yfkA (Putative protein YfkA), Bacillus subtilis

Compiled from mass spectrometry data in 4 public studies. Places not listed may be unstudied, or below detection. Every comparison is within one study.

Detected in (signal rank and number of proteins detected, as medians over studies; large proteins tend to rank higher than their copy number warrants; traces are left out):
- cultured cells	rank 1100 of 1700 (2 studies, 940 to 1200)

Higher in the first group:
- Bacillus subtilis cultures grown in LB medium at 37 °C; ymcA deletion vs wild type, before heat shock: 3.1× (n=3)

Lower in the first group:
- Bacillus subtilis PY79 wild-type cells; 3% ethanol (60 min) vs untreated: 1.7× (n=3)
- Bacillus subtilis PY79 cells with clean deletion of rsbRA-rsbS and all other stressosome components; 3% ethanol (60 min) vs untreated, in stressosome deletion strain: 2× (n=3)
- Bacillus subtilis PY79 cells with stop codons in rsbRA and rsbS and deletion of other stressosome components; 3% ethanol (60 min) vs untreated, in rsbRA/rsbS stop-codon strain: 2.6× (n=3)
- pellicle biofilm of Bacillus subtilis NCIB 3610; 20 h vs 8 h of biofilm growth: 6.3× (n=3)
- pellicle biofilm of Bacillus subtilis NCIB 3610; 32 h vs 8 h of biofilm growth: 3.6× (n=3)